== Danio rerio tgm1l1 – Protein-glutamine gamma-glutamyltransferase K [A0A2R8QKL9] ==

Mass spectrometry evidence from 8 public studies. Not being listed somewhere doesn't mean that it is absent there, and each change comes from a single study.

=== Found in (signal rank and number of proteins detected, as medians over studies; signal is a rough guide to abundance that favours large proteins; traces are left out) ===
* ventricle [rank 460 of 5000 (1 study)]
* atrium [rank 480 of 5300 (1 study)]
* larval trunk [rank 660 of 5700 (1 study)]
* larva [rank 840 of 3700 (2 studies, 810 to 880)]
* sperm [rank 1000 of 4700 (1 study)]
* embryo [rank 2100 of 7700 (1 study)]
* PAC2 cells [rank 3400 of 6400 (1 study)]
* liver [rank 3300 of 5200 (1 study)]